Title: Cytosolic fraction proteome of embryonic mouse neural stem cells (1 to 186 of 8567)

Embryonic day 12 mouse neural stem cells were separated into nuclear and cytosolic fractions, and the cytosolic fraction was analysed by label-free data-independent mass spectrometry. It serves as the counterpart to the nuclear fraction in a study of cytoskeletal proteins that shuttle into the nucleus.

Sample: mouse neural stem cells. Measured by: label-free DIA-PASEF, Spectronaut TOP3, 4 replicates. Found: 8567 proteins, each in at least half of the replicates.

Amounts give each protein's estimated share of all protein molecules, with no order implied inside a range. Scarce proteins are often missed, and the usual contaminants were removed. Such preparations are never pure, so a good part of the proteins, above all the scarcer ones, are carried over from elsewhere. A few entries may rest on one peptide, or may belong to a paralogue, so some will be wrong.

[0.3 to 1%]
- Fructose-bisphosphate aldolase A (Aldoa) [annotated in: cytoplasm and myofibril]
- Elongation factor 1-alpha 1 (Eef1a1) [annotated in: cytoplasm and nucleus]
- Elongation factor 2 (Eef2) [annotated in: cytoplasm and nucleus]
- Alpha-enolase (Eno1) [annotated in: cytoplasm and cell membrane]
- Glyceraldehyde-3-phosphate dehydrogenase (Gapdh) [annotated in: cytoplasm and cytosol]
- Heterogeneous nuclear ribonucleoprotein K (Hnrnpk) [annotated in: cytoplasm and nucleus]
- Heat shock protein HSP 90-beta (Hsp90ab1) [annotated in: cytoplasm and melanosome]
- Heat shock cognate 71 kDa protein (Hspa8) [annotated in: cytoplasm and melanosome]
- L-lactate dehydrogenase A chain (Ldha) [annotated in: cytoplasm]
- Myristoylated alanine-rich C-kinase substrate (Marcks) [annotated in: cell membrane and cytoplasm]
- Macrophage migration inhibitory factor (Mif) [annotated in: secreted and cytoplasm]
- Nuclear autoantigenic sperm protein (Nasp) [annotated in: cytoplasm and nucleus]
- Phosphoglycerate kinase 1 (Pgk1) [annotated in: cytoplasm and cytosol]
- Pyruvate kinase PKM (Pkm) [annotated in: cytoplasm and nucleus]
- Peripherin (Prph) [annotated in: cytoplasm and cytoskeleton]
- Small ribosomal subunit protein RACK1 (Rack1) [annotated in: cell membrane and cytoplasm]
- Large ribosomal subunit protein eL13 (Rpl13) [annotated in: cytoplasm]
- Large ribosomal subunit protein eL18 (Rpl18) [annotated in: cytoplasm and cytosol]
- Large ribosomal subunit protein uL4 (Rpl4) [annotated in: cytoplasm]
- Large ribosomal subunit protein eL6 (Rpl6) [annotated in: cytoplasm and cytosol]
- Large ribosomal subunit protein uL30 (Rpl7) [annotated in: cytoplasm]
- Small ribosomal subunit protein uS13 (Rps18) [annotated in: cytoplasm]
- Small ribosomal subunit protein uS5 (Rps2) [annotated in: cytoplasm and nucleus]
- Small ribosomal subunit protein eS25 (Rps25) [annotated in: cytoplasm]
- Small ribosomal subunit protein uS3 (Rps3) [annotated in: cytoplasm and nucleus]
- Small ribosomal subunit protein eS4 (Rps4x) [annotated in: cytoplasm and nucleus]
- Small ribosomal subunit protein uS2 (Rpsa) [annotated in: cell membrane and cytoplasm]
- Triosephosphate isomerase (Tpi1) [annotated in: cytoplasm]
- Tubulin beta-2B chain (Tubb2b) [annotated in: cytoplasm and cytoskeleton]
- Tubulin beta-4B chain (Tubb4b) [annotated in: cytoplasm and cytoskeleton]
- Tubulin beta-5 chain (Tubb5) [annotated in: cytoplasm and cytoskeleton]
- 14-3-3 protein epsilon (Ywhae) [annotated in: nucleus and cytoplasm]
- 14-3-3 protein theta (Ywhaq) [annotated in: cytoplasm]
- 14-3-3 protein zeta/delta (Ywhaz) [annotated in: cytoplasm and melanosome]

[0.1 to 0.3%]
- Actin, cytoplasmic 1 (Actb) [annotated in: cytoplasm and cytoskeleton]
- Actin, cytoplasmic 2 (Actg1) [annotated in: cytoplasm and cytoskeleton]
- Afadin (Afdn) [annotated in: cell junction and adherens junction]
- Adenosylhomocysteinase (Ahcy) [annotated in: cytoplasm and melanosome]
- Acidic leucine-rich nuclear phosphoprotein 32 family member B (Anp32b) [annotated in: nucleus]
- Acidic leucine-rich nuclear phosphoprotein 32 family member E (Anp32e) [annotated in: cytoplasm and nucleus]
- Arf-GAP with SH3 domain, ANK repeat and PH domain-containing protein 2 (Asap2) [annotated in: cytoplasm and Golgi]
- Polycomb group protein ASXL1 (Asxl1) [annotated in: nucleus]
- ATP synthase F(1) complex subunit alpha, mitochondrial (Atp5f1a) [annotated in: mitochondrion and cell membrane]
- ATP synthase F(1) complex catalytic subunit beta, mitochondrial (Atp5f1b) [annotated in: mitochondrion]
- Multifunctional protein CAD (Cad) [annotated in: cytoplasm and nucleus]
- Cullin-associated NEDD8-dissociated protein 1 (Cand1) [annotated in: cytoplasm and nucleus]
- Caprin-1 (Caprin1) [annotated in: cytoplasm and cytoplasmic ribonucleoprotein granule]
- T-complex protein 1 subunit beta (Cct2) [annotated in: cytoplasm]
- T-complex protein 1 subunit gamma (Cct3) [annotated in: cytoplasm]
- T-complex protein 1 subunit delta (Cct4) [annotated in: cytoplasm and melanosome]
- T-complex protein 1 subunit theta (Cct8) [annotated in: cytoplasm and cytoskeleton]
- Cofilin-1 (Cfl1) [annotated in: nucleus and cytoplasm]
- Creatine kinase B-type (Ckb) [annotated in: cytoplasm and cytosol]
- Chloride intracellular channel protein 1 (Clic1) [annotated in: nucleus and cytoplasm]
- Aspartate--tRNA ligase, cytoplasmic (Dars1) [annotated in: cytoplasm]
- Drebrin (Dbn1) [annotated in: cytoplasm and cell projection]
- Putative hydrolase DDAH2 (Ddah2) [annotated in: cytoplasm and mitochondrion]
- Probable ATP-dependent RNA helicase DDX5 (Ddx5) [annotated in: nucleus and nucleolus]
- Dihydrofolate reductase (Dhfr) [annotated in: mitochondrion and cytoplasm]
- Dihydropyrimidinase-related protein 2 (Dpysl2) [annotated in: cytoplasm and cytosol]
- Destrin (Dstn)
- Elongation factor 1-delta (Eef1d) [annotated in: nucleus]
- Elongation factor 1-gamma (Eef1g)
- Eukaryotic translation initiation factor 3 subunit B (Eif3b) [annotated in: cytoplasm and stress granule]
- Eukaryotic initiation factor 4A-I (Eif4a1) [annotated in: cytoplasm and perinuclear region]
- Fatty acid synthase (Fasn) [annotated in: cytoplasm and melanosome]
- Ubiquitin-like FUBI-ribosomal protein eS30 fusion protein (Fau) [annotated in: nucleus and cytoplasm]
- Peptidyl-prolyl cis-trans isomerase FKBP3 (Fkbp3) [annotated in: nucleus]
- Peptidyl-prolyl cis-trans isomerase FKBP4 (Fkbp4) [annotated in: cytoplasm and cytosol]
- Fascin (Fscn1) [annotated in: cytoplasm and cytosol]
- RNA-binding protein FUS (Fus) [annotated in: nucleus]
- Rab GDP dissociation inhibitor beta (Gdi2) [annotated in: cytoplasm and membrane]
- Histone H1.3 (H1-3) [annotated in: nucleus and chromosome]
- Histone H1.5 (H1-5) [annotated in: nucleus and chromosome]
- High mobility group protein B1 (Hmgb1) [annotated in: nucleus and cytoplasm]
- High mobility group protein B2 (Hmgb2) [annotated in: nucleus and chromosome]
- High mobility group protein B3 (Hmgb3) [annotated in: nucleus and chromosome]
- Heterogeneous nuclear ribonucleoprotein A1 (Hnrnpa1) [annotated in: nucleus and cytoplasm]
- Heterogeneous nuclear ribonucleoproteins A2/B1 (Hnrnpa2b1) [annotated in: nucleus and nucleoplasm]
- Heterogeneous nuclear ribonucleoprotein A3 (Hnrnpa3) [annotated in: nucleus]
- Heterogeneous nuclear ribonucleoprotein D0 (Hnrnpd) [annotated in: nucleus and cytoplasm]
- Heterogeneous nuclear ribonucleoprotein U (Hnrnpu) [annotated in: nucleus and chromosome]
- Heat shock protein HSP 90-alpha (Hsp90aa1) [annotated in: nucleus and cytoplasm]
- Insulin-like growth factor 2 mRNA-binding protein 1 (Igf2bp1) [annotated in: nucleus and cytoplasm]
- Importin-5 (Ipo5) [annotated in: cytoplasm and nucleus]
- Importin subunit beta-1 (Kpnb1) [annotated in: cytoplasm and nucleus]
- L-lactate dehydrogenase B chain (Ldhb) [annotated in: cytoplasm and mitochondrion]
- Microtubule-associated protein 1B (Map1b) [annotated in: cytoplasm and cytoskeleton]
- MARCKS-related protein (Marcksl1) [annotated in: cytoplasm and cytoskeleton]
- DNA replication licensing factor MCM2 (Mcm2) [annotated in: nucleus and chromosome]
- DNA replication licensing factor MCM3 (Mcm3) [annotated in: nucleus and chromosome]
- DNA replication licensing factor MCM6 (Mcm6) [annotated in: nucleus and chromosome]
- Malate dehydrogenase, cytoplasmic (Mdh1) [annotated in: cytoplasm and cytosol]
- Nucleosome assembly protein 1-like 1 (Nap1l1) [annotated in: nucleus and cytoplasm]
- Nucleolin (Ncl) [annotated in: nucleus and nucleolus]
- E3 ubiquitin-protein ligase NEDD4 (Nedd4) [annotated in: cytoplasm and nucleus]
- Nestin (Nes)
- Nucleophosmin (Npm1) [annotated in: nucleus and nucleolus]
- Nuclear migration protein nudC (Nudc) [annotated in: cytoplasm and cytoskeleton]
- Proliferation-associated protein 2G4 (Pa2g4) [annotated in: cytoplasm and nucleus]
- Polyadenylate-binding protein 1 (Pabpc1) [annotated in: cytoplasm and stress granule]
- Platelet-activating factor acetylhydrolase IB subunit beta (Pafah1b1) [annotated in: cytoplasm and cytoskeleton]
- Platelet-activating factor acetylhydrolase IB subunit alpha2 (Pafah1b2) [annotated in: cytoplasm]
- Platelet-activating factor acetylhydrolase IB subunit alpha1 (Pafah1b3) [annotated in: cytoplasm]
- Bifunctional phosphoribosylaminoimidazole carboxylase/phosphoribosylaminoimidazole succinocarboxamide synthetase (Paics)
- Poly(rC)-binding protein 1 (Pcbp1) [annotated in: nucleus and cytoplasm]
- Poly(rC)-binding protein 2 (Pcbp2) [annotated in: nucleus and cytoplasm]
- Proliferating cell nuclear antigen (Pcna) [annotated in: nucleus]
- Phosphatidylethanolamine-binding protein 1 (Pebp1) [annotated in: cytoplasm]
- Phosphoglycerate mutase 1 (Pgam1)
- D-3-phosphoglycerate dehydrogenase (Phgdh)
- Peptidyl-prolyl cis-trans isomerase A (Ppia) [annotated in: cytoplasm and secreted]
- Peptidyl-prolyl cis-trans isomerase D (Ppid) [annotated in: cytoplasm and nucleus]
- Peroxiredoxin-2 (Prdx2) [annotated in: cytoplasm]
- Protein arginine N-methyltransferase 1 (Prmt1) [annotated in: nucleus and nucleoplasm]
- Phosphoserine aminotransferase (Psat1)
- Proteasome subunit alpha type-1 (Psma1) [annotated in: cytoplasm and nucleus]
- Proteasome subunit alpha type-6 (Psma6) [annotated in: cytoplasm and nucleus]
- Prostaglandin E synthase 3 (Ptges3) [annotated in: cytoplasm]
- Prothymosin alpha (Ptma) [annotated in: nucleus]
- GTP-binding nuclear protein Ran (Ran) [annotated in: nucleus and cytoplasm]
- Ran-specific GTPase-activating protein (Ranbp1)
- Protein RCC2 (Rcc2) [annotated in: nucleus and nucleolus]
- Large ribosomal subunit protein uL1 (Rpl10a) [annotated in: cytoplasm]
- Large ribosomal subunit protein uL5 (Rpl11) [annotated in: nucleus and nucleolus]
- Large ribosomal subunit protein uL11 (Rpl12) [annotated in: cytoplasm]
- Large ribosomal subunit protein uL13 (Rpl13a) [annotated in: cytoplasm]
- Large ribosomal subunit protein eL14 (Rpl14) [annotated in: cytoplasm]
- Large ribosomal subunit protein eL15 (Rpl15) [annotated in: cytoplasm]
- Large ribosomal subunit protein uL22 (Rpl17) [annotated in: cytoplasm]
- Large ribosomal subunit protein eL20 (Rpl18a) [annotated in: cytoplasm]
- Large ribosomal subunit protein eL21 (Rpl21) [annotated in: cytoplasm and cytosol]
- Large ribosomal subunit protein eL22 (Rpl22) [annotated in: cytoplasm]
- Large ribosomal subunit protein uL14 (Rpl23) [annotated in: cytoplasm]
- Large ribosomal subunit protein uL23 (Rpl23a) [annotated in: cytoplasm and nucleus]
- Large ribosomal subunit protein eL24 (Rpl24) [annotated in: cytoplasm]
- Large ribosomal subunit protein uL15 (Rpl27a) [annotated in: cytoplasm]
- Large ribosomal subunit protein eL28 (Rpl28) [annotated in: cytoplasm]
- Large ribosomal subunit protein uL3 (Rpl3) [annotated in: nucleus and nucleolus]
- Large ribosomal subunit protein eL31 (Rpl31) [annotated in: cytoplasm]
- Large ribosomal subunit protein uL29 (Rpl35) [annotated in: cytoplasm]
- Large ribosomal subunit protein eL33 (Rpl35a) [annotated in: cytoplasm]
- Large ribosomal subunit protein eL36 (Rpl36) [annotated in: cytoplasm and cytosol]
- Large ribosomal subunit protein eL42 (Rpl36a) [annotated in: cytoplasm]
- Large ribosomal subunit protein uL18 (Rpl5) [annotated in: cytoplasm and nucleus]
- Large ribosomal subunit protein eL8 (Rpl7a) [annotated in: cytoplasm]
- Large ribosomal subunit protein uL6 (Rpl9) [annotated in: cytoplasm]
- Large ribosomal subunit protein uL10 (Rplp0) [annotated in: nucleus and cytoplasm]
- Small ribosomal subunit protein eS10 (Rps10) [annotated in: cytoplasm and nucleus]
- Small ribosomal subunit protein uS17 (Rps11) [annotated in: cytoplasm and nucleus]
- Small ribosomal subunit protein uS15 (Rps13) [annotated in: cytoplasm and nucleus]
- Small ribosomal subunit protein uS11 (Rps14) [annotated in: cytoplasm and nucleus]
- Small ribosomal subunit protein uS8 (Rps15a) [annotated in: cytoplasm and nucleus]
- Small ribosomal subunit protein uS9 (Rps16) [annotated in: cytoplasm and nucleus]
- Small ribosomal subunit protein eS17 (Rps17) [annotated in: cytoplasm and nucleus]
- Small ribosomal subunit protein eS19 (Rps19) [annotated in: cytoplasm and nucleus]
- Small ribosomal subunit protein uS10 (Rps20) [annotated in: cytoplasm]
- Small ribosomal subunit protein uS12 (Rps23) [annotated in: cytoplasm and cytosol]
- Small ribosomal subunit protein eS1 (Rps3a) [annotated in: cytoplasm and nucleus]
- Small ribosomal subunit protein uS7 (Rps5) [annotated in: cytoplasm and nucleus]
- Small ribosomal subunit protein eS6 (Rps6) [annotated in: cytoplasm and nucleus]
- Small ribosomal subunit protein eS7 (Rps7) [annotated in: cytoplasm and cytoskeleton]
- Small ribosomal subunit protein eS8 (Rps8) [annotated in: cytoplasm and membrane]
- Small ribosomal subunit protein uS4 (Rps9) [annotated in: cytoplasm and nucleus]
- Ribonucleoside-diphosphate reductase large subunit (Rrm1) [annotated in: cytoplasm]
- SERPINE1 mRNA-binding protein 1 (Serbp1) [annotated in: cytoplasm and nucleus]
- Protein SET (Set) [annotated in: cytoplasm and cytosol]
- Serine/arginine-rich splicing factor 1 (Srsf1) [annotated in: cytoplasm and nucleus]
- Serine/arginine-rich splicing factor 2 (Srsf2) [annotated in: nucleus and nucleoplasm]
- Serine/arginine-rich splicing factor 7 (Srsf7) [annotated in: nucleus and cytoplasm]
- Lupus La protein homolog (Ssb) [annotated in: nucleus]
- Hsc70-interacting protein (St13) [annotated in: cytoplasm]
- Stress-induced-phosphoprotein 1 (Stip1) [annotated in: cytoplasm and nucleus]
- Transaldolase (Taldo1) [annotated in: nucleus and cytoplasm]
- T-complex protein 1 subunit alpha (Tcp1) [annotated in: cytoplasm and cytosol]
- Transketolase (Tkt)
- Tropomyosin alpha-3 chain (Tpm3) [annotated in: cytoplasm and cytoskeleton]
- Translationally-controlled tumor protein (Tpt1) [annotated in: cytoplasm]
- Transcription intermediary factor 1-beta (Trim28) [annotated in: nucleus]
- Ubiquitin-like modifier-activating enzyme 1 (Uba1) [annotated in: cytoplasm and mitochondrion]
- Ubiquitin carboxyl-terminal hydrolase 5 (Usp5) [annotated in: cytoplasm and stress granule]
- Transitional endoplasmic reticulum ATPase (Vcp) [annotated in: cytoplasm and cytosol]
- Vimentin (Vim) [annotated in: cytoplasm and cytoskeleton]
- 14-3-3 protein beta/alpha (Ywhab) [annotated in: cytoplasm and melanosome]
- 14-3-3 protein gamma (Ywhag) [annotated in: cytoplasm and cytosol]
- 14-3-3 protein eta (Ywhah) [annotated in: cytoplasm]

Tubulins, Hsp90, glycolytic enzymes, 14-3-3 proteins and ribosomal proteins lead the list, typical of soluble cytoplasm. A few chromatin-associated proteins such as Nasp, Hmgb1 and Set are also abundant here; these are known to shuttle or leak during fractionation.